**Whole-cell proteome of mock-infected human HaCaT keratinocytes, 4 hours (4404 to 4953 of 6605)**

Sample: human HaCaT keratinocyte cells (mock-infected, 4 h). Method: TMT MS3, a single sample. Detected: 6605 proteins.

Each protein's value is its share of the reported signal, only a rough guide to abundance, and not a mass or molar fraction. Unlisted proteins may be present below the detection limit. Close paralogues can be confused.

NT5C — 43 ppm
RALGPS2 — 43 ppm
NECTIN1 — 43 ppm
WARS2 — 43 ppm
PYCR1 — 43 ppm
MLST8 — 43 ppm
ATP11A — 43 ppm
OCLN — 42 ppm
NOS1AP — 42 ppm
LRRC41 — 42 ppm
NEK7 — 42 ppm
MBIP — 42 ppm
CHUK — 42 ppm
ITPK1 — 42 ppm
B4GALT4 — 42 ppm
HSCB — 42 ppm
PSMF1 — 42 ppm
LUC7L — 42 ppm
ODF2 — 42 ppm
LRRC20 — 42 ppm
PGP — 42 ppm
SLC1A3 — 42 ppm
PELO — 42 ppm
PHF10 — 42 ppm
FZD6 — 42 ppm
ABHD11 — 42 ppm
ALAD — 42 ppm
FOSL1 — 42 ppm
STX12 — 42 ppm
GFOD1 — 42 ppm
CBX8 — 42 ppm
CEBPA — 42 ppm
SLC38A2 — 42 ppm
SMG9 — 42 ppm
CCNA2 — 42 ppm
NUDCD3 — 42 ppm
TRAPPC3 — 41 ppm
SELENOO — 41 ppm
ST7 — 41 ppm
LYPD3 — 41 ppm
UBASH3B — 41 ppm
TRMT11 — 41 ppm
GRIP1 — 41 ppm
IFT56 — 41 ppm
RRN3 — 41 ppm
HS1BP3 — 41 ppm
MTUS2 — 41 ppm
PMVK — 41 ppm
UNC119B — 41 ppm
GRK6 — 41 ppm
MIER1 — 41 ppm
PODXL — 41 ppm
TFAP2A — 41 ppm
IRAK4 — 41 ppm
GLMN — 41 ppm
RNPC3 — 41 ppm
TRPM4 — 41 ppm
STAP2 — 41 ppm
ARHGAP17 — 41 ppm
RARA — 41 ppm
FAM204A — 41 ppm
RPE — 41 ppm
FAM76A — 41 ppm
BANP — 41 ppm
TRIT1 — 41 ppm
APEX2 — 41 ppm
RALGAPA2 — 41 ppm
PRKCD — 41 ppm
CDC42EP1 — 41 ppm
NR2F2 — 41 ppm
TPP1 — 41 ppm
ACOT2 — 41 ppm
CASC3 — 41 ppm
ARRB2 — 41 ppm
TRPM7 — 41 ppm
ECSIT — 41 ppm
TGFBRAP1 — 41 ppm
ATRN — 41 ppm
BRD1 — 41 ppm
SCO1 — 41 ppm
DYNC2I2 — 41 ppm
RNASET2 — 41 ppm
RBPJ — 41 ppm
IRAK1 — 41 ppm
HPS6 — 41 ppm
APOOL — 41 ppm
IMPACT — 41 ppm
CD81 — 41 ppm
FKBP5 — 41 ppm
SLFN11 — 41 ppm
SECISBP2L — 41 ppm
Mgu — 41 ppm
MRPL41 — 41 ppm
IFT122 — 41 ppm
MAP2K7 — 41 ppm
TMED5 — 40 ppm
NCOA2 — 40 ppm
NCSTN — 40 ppm
SH3PXD2B — 40 ppm
MTRR — 40 ppm
RUSF1 — 40 ppm
MAP3K7 — 40 ppm
GNAI3 — 40 ppm
ISCA2 — 40 ppm
MPZL2 — 40 ppm
IKBKB — 40 ppm
ATG4B — 40 ppm
SMARCAL1 — 40 ppm
RTN4 — 40 ppm
ATN1 — 40 ppm
VPS37A — 40 ppm
ABCD4 — 40 ppm
SAMD4B — 40 ppm
RALBP1 — 40 ppm
NUDT12 — 40 ppm
ANKRD28 — 40 ppm
FRA10AC1 — 40 ppm
RAD51AP1 — 40 ppm
TOE1 — 40 ppm
ISCA1 — 40 ppm
RAPH1 — 40 ppm
AP1S1 — 40 ppm
NUP62 — 40 ppm
ARL14EP — 40 ppm
EIPR1 — 40 ppm
DUSP11 — 40 ppm
EIF1B — 40 ppm
RBM45 — 40 ppm
JAG2 — 40 ppm
COMMD3 — 40 ppm
SCAMP4 — 40 ppm
UTP23 — 40 ppm
PPP1R2 — 40 ppm
RGS14 — 40 ppm
DENND2B — 40 ppm
HDHD2 — 40 ppm
USP42 — 40 ppm
NISCH — 40 ppm
NUDT9 — 40 ppm
COMMD7 — 40 ppm
PIGU — 40 ppm
SP3 — 40 ppm
GGA1 — 40 ppm
MCRIP1 — 40 ppm
HEBP2 — 40 ppm
RANBP10 — 40 ppm
CGGBP1 — 40 ppm
COPS7A — 40 ppm
FLVCR1 — 40 ppm
HEXIM1 — 40 ppm
TAF5 — 40 ppm
RTN3 — 39 ppm
SPINT2 — 39 ppm
PADI1 — 39 ppm
TRMT61A — 39 ppm
BLTP3B — 39 ppm
COQ9 — 39 ppm
ESRRA — 39 ppm
PDIA5 — 39 ppm
CHCHD1 — 39 ppm
RAB13 — 39 ppm
MPZL1 — 39 ppm
ISOC2 — 39 ppm
FOSB — 39 ppm
SGTB — 39 ppm
NSMCE4A — 39 ppm
FOXM1 — 39 ppm
GRB7 — 39 ppm
COG8 — 39 ppm
LCLAT1 — 39 ppm
GPRASP2 — 39 ppm
APAF1 — 39 ppm
TRIAP1 — 39 ppm
GPBP1 — 39 ppm
PPP6R1 — 39 ppm
GOSR1 — 39 ppm
NOM1 — 39 ppm
NDUFB3 — 39 ppm
CLP1 — 39 ppm
GNG5 — 39 ppm
OSBPL7 — 39 ppm
RSBN1 — 39 ppm
FBXO30 — 39 ppm
HAX1 — 39 ppm
RPRD1A — 39 ppm
RMND1 — 39 ppm
ADPRS — 39 ppm
ATG5 — 39 ppm
TRIM37 — 39 ppm
PRKRIP1 — 39 ppm
MTMR9 — 39 ppm
SHQ1 — 39 ppm
SPOP — 39 ppm
NCF2 — 39 ppm
SRP19 — 39 ppm
TANGO6 — 39 ppm
PSMG3 — 39 ppm
PSMG2 — 39 ppm
SLC35B2 — 39 ppm
TNPO2 — 39 ppm
ZCCHC9 — 39 ppm
BDH1 — 39 ppm
ZNF593 — 39 ppm
RBMX2 — 39 ppm
ARHGEF37 — 39 ppm
INTS7 — 39 ppm
MRPL2 — 39 ppm
JMJD6 — 39 ppm
CDC26 — 39 ppm
CAP2 — 39 ppm
IVD — 39 ppm
CCZ1B — 39 ppm
BCL2L12 — 39 ppm
RLIG1 — 39 ppm
ELMOD2 — 39 ppm
PIEZO1 — 38 ppm
NIT1 — 38 ppm
TBCK — 38 ppm
ARMC1 — 38 ppm
LAMTOR1 — 38 ppm
MRPL22 — 38 ppm
PMF1 — 38 ppm
FBRSL1 — 38 ppm
LATS1 — 38 ppm
NSMAF — 38 ppm
UBXN6 — 38 ppm
RABL2B — 38 ppm
KAT6A — 38 ppm
FOCAD — 38 ppm
HGH1 — 38 ppm
WDR55 — 38 ppm
CPNE2 — 38 ppm
UCK1 — 38 ppm
PGM2L1 — 38 ppm
NADK2 — 38 ppm
TIMM9 — 38 ppm
CAMK2N1 — 38 ppm
CBX2 — 38 ppm
BAP1 — 38 ppm
ERICH1 — 38 ppm
PTRH2 — 38 ppm
LYPLAL1 — 38 ppm
CD320 — 38 ppm
SIN3B — 38 ppm
FKBPL — 38 ppm
TFAP2C — 38 ppm
CYB5A — 38 ppm
MED14 — 38 ppm
WNT10A — 38 ppm
IBTK — 38 ppm
DTNBP1 — 38 ppm
PTK6 — 38 ppm
TSEN2 — 38 ppm
TMED4 — 38 ppm
PLEKHA1 — 38 ppm
THAP12 — 38 ppm
INPP5F — 38 ppm
ENO2 — 38 ppm
CCP110 — 38 ppm
CAMKK2 — 38 ppm
ZFYVE21 — 38 ppm
TENT4B — 38 ppm
EMC4 — 38 ppm
FHIP2A — 38 ppm
C2CD3 — 38 ppm
NIN — 38 ppm
ABHD2 — 38 ppm
NFU1 — 38 ppm
PRPF39 — 37 ppm
CROT — 37 ppm
POM121C — 37 ppm
ARFGAP3 — 37 ppm
PACS2 — 37 ppm
RBFOX2 — 37 ppm
CPNE7 — 37 ppm
COMMD1 — 37 ppm
GPNMB — 37 ppm
ANAPC2 — 37 ppm
SIRT2 — 37 ppm
CD55 — 37 ppm
POT1 — 37 ppm
LENG9 — 37 ppm
GPATCH2 — 37 ppm
SSBP4 — 37 ppm
WDR7 — 37 ppm
AIFM2 — 37 ppm
INPP5B — 37 ppm
TADA1 — 37 ppm
ANK1 — 37 ppm
RDH14 — 37 ppm
WBP2 — 37 ppm
HEXA — 37 ppm
DENND4C — 37 ppm
COBL — 37 ppm
THNSL1 — 37 ppm
MIS18A — 37 ppm
POLR3C — 37 ppm
ARNT — 37 ppm
PRKAB2 — 37 ppm
CBL — 37 ppm
SIK3 — 37 ppm
MTFP1 — 37 ppm
CIAO2B — 37 ppm
SAP30BP — 37 ppm
ITGA5 — 37 ppm
NDUFB11 — 37 ppm
DR1 — 37 ppm
ASF1A — 37 ppm
RPAP2 — 37 ppm
FBXL19 — 37 ppm
POLR2D — 37 ppm
ARF5 — 37 ppm
CHD5 — 37 ppm
UBE2J1 — 37 ppm
NHS — 37 ppm
TP53RK — 37 ppm
NIP7 — 37 ppm
MEIS2 — 37 ppm
RIPK2 — 37 ppm
GTPBP8 — 37 ppm
MLYCD — 37 ppm
HOMER1 — 37 ppm
HEXD — 37 ppm
GTF2A2 — 37 ppm
PAPSS2 — 37 ppm
MTIF3 — 37 ppm
CAPN7 — 37 ppm
ZBTB7B — 36 ppm
WASF3 — 36 ppm
MAIP1 — 36 ppm
MTX2 — 36 ppm
SYNGAP1 — 36 ppm
PTPN3 — 36 ppm
MTHFSD — 36 ppm
FKBP14 — 36 ppm
MIEN1 — 36 ppm
SPRYD7 — 36 ppm
SCYL3 — 36 ppm
BIRC5 — 36 ppm
PLCD3 — 36 ppm
FBXO5 — 36 ppm
TMEM131 — 36 ppm
EEF1AKMT1 — 36 ppm
AEBP2 — 36 ppm
VTI1A — 36 ppm
RING1 — 36 ppm
BLTP2 — 36 ppm
NAA16 — 36 ppm
METTL15 — 36 ppm
NCOA3 — 36 ppm
IL1RAP — 36 ppm
MAEA — 36 ppm
TNFAIP8 — 36 ppm
CNOT8 — 36 ppm
RLF — 36 ppm
ARFRP1 — 36 ppm
METTL1 — 36 ppm
PLD2 — 36 ppm
CDR2L — 36 ppm
TFB1M — 36 ppm
SHOC2 — 36 ppm
RERE — 36 ppm
MRPS28 — 36 ppm
RAB4B — 36 ppm
ETAA1 — 36 ppm
PAAF1 — 36 ppm
REEP3 — 36 ppm
NDUFA7 — 36 ppm
MRPL49 — 36 ppm
MPHOSPH6 — 36 ppm
ERGIC1 — 36 ppm
AKR1C3 — 36 ppm
REST — 36 ppm
SBF2 — 36 ppm
VDR — 36 ppm
CFAP20 — 36 ppm
RYBP — 36 ppm
FRMD6 — 36 ppm
INIP — 36 ppm
DCAF5 — 36 ppm
RNF167 — 36 ppm
ADD1 — 36 ppm
SPG11 — 36 ppm
KAT7 — 35 ppm
C5orf22 — 35 ppm
SMYD3 — 35 ppm
TMED1 — 35 ppm
ADISSP — 35 ppm
TAP2 — 35 ppm
TLR3 — 35 ppm
KAT14 — 35 ppm
BRF1 — 35 ppm
RAB2A — 35 ppm
RC3H2 — 35 ppm
USP54 — 35 ppm
CARHSP1 — 35 ppm
CDC42EP3 — 35 ppm
PPP1R14C — 35 ppm
SORBS3 — 35 ppm
TRAF3IP2 — 35 ppm
AATF — 35 ppm
EPC2 — 35 ppm
WDR59 — 35 ppm
FOXP4 — 35 ppm
SDCBP — 35 ppm
CSRP2 — 35 ppm
SZRD1 — 35 ppm
RAC2 — 35 ppm
CFAP298 — 35 ppm
ATF7 — 35 ppm
SUV39H1 — 35 ppm
SLC29A1 — 35 ppm
TOR1A — 35 ppm
TAB3 — 35 ppm
CETN3 — 35 ppm
UBE3D — 35 ppm
KANK1 — 35 ppm
NDUFB7 — 35 ppm
TRMU — 35 ppm
SP110 — 35 ppm
OTUD6B — 35 ppm
TTC33 — 35 ppm
PITHD1 — 35 ppm
AKIRIN2 — 35 ppm
ANO6 — 35 ppm
DRAP1 — 35 ppm
ZNF316 — 35 ppm
NAA30 — 35 ppm
REPIN1 — 34 ppm
EXT1 — 34 ppm
PPP6R2 — 34 ppm
GOSR2 — 34 ppm
MCUR1 — 34 ppm
DCK — 34 ppm
PHKA1 — 34 ppm
NARF — 34 ppm
DCAF8 — 34 ppm
ATP8B1 — 34 ppm
CIB1 — 34 ppm
CASZ1 — 34 ppm
FBXO33 — 34 ppm
UBLCP1 — 34 ppm
BORCS6 — 34 ppm
ANKRD54 — 34 ppm
AVL9 — 34 ppm
CXADR — 34 ppm
L3MBTL3 — 34 ppm
CCNYL1 — 34 ppm
FOXJ3 — 34 ppm
RAB32 — 34 ppm
RABGGTB — 34 ppm
FANCE — 34 ppm
UQCRQ — 34 ppm
SUN2 — 34 ppm
MRPL38 — 34 ppm
NCKIPSD — 34 ppm
NAA38 — 34 ppm
HMG20A — 34 ppm
PET100 — 34 ppm
NRG1 — 34 ppm
GTPBP3 — 34 ppm
DBR1 — 34 ppm
LRR1 — 34 ppm
COX6B1 — 34 ppm
LSM4 — 34 ppm
CCNL1 — 34 ppm
OPHN1 — 34 ppm
KANK2 — 34 ppm
CCNT1 — 34 ppm
TRIM5 — 34 ppm
NUDCD2 — 34 ppm
PCGF2 — 34 ppm
UROD — 34 ppm
UNK — 34 ppm
ZNF330 — 34 ppm
PPP1R12C — 34 ppm
TIAM1 — 34 ppm
MT-ATP6 — 34 ppm
OASL — 34 ppm
UFM1 — 34 ppm
AMFR — 34 ppm
RBCK1 — 33 ppm
PIGT — 33 ppm
INO80C — 33 ppm
NKIRAS2 — 33 ppm
SSNA1 — 33 ppm
GDAP2 — 33 ppm
NECTIN2 — 33 ppm
TRIM2 — 33 ppm
TRIM38 — 33 ppm
TASP1 — 33 ppm
NOPCHAP1 — 33 ppm
BAZ2B — 33 ppm
POLR2I — 33 ppm
EIF1AD — 33 ppm
GPN1 — 33 ppm
SLC20A1 — 33 ppm
NADSYN1 — 33 ppm
LENG1 — 33 ppm
B3GNT2 — 33 ppm
ALDH3B1 — 33 ppm
SIRT1 — 33 ppm
UBE2Q2 — 33 ppm
DHRS11 — 33 ppm
MAP3K11 — 33 ppm
EXOSC4 — 33 ppm
SEMA5A — 33 ppm
WDR13 — 33 ppm
ETNK1 — 33 ppm
NCK2 — 33 ppm
SCCPDH — 33 ppm
AP4B1 — 33 ppm
CCNB2 — 33 ppm
BRAF — 33 ppm
VPS13B — 33 ppm
MOB3A — 33 ppm
RIOX1 — 33 ppm
RBSN — 33 ppm
RLIM — 33 ppm
RILP — 33 ppm
IFT88 — 33 ppm
SUPT4H1 — 33 ppm
OARD1 — 33 ppm
NUDT1 — 33 ppm
UBE2L6 — 33 ppm
RBMXL1 — 33 ppm
MED10 — 33 ppm
PPM1F — 33 ppm
CHMP3 — 33 ppm
MYO19 — 33 ppm
GEMIN6 — 33 ppm
SNRPD1 — 33 ppm
PEX6 — 33 ppm
BNC1 — 33 ppm
NFIA — 33 ppm
H2AC21 — 33 ppm
ENTPD6 — 33 ppm
PIGG — 33 ppm
CMC2 — 33 ppm
CEBPD — 33 ppm
NUBP1 — 33 ppm
DHRS7B — 33 ppm
TSSC4 — 33 ppm
COA4 — 33 ppm
RAB1B — 33 ppm
USP22 — 33 ppm
CZIB — 33 ppm
TRA2A — 33 ppm
PPIC — 33 ppm
MAP3K6 — 33 ppm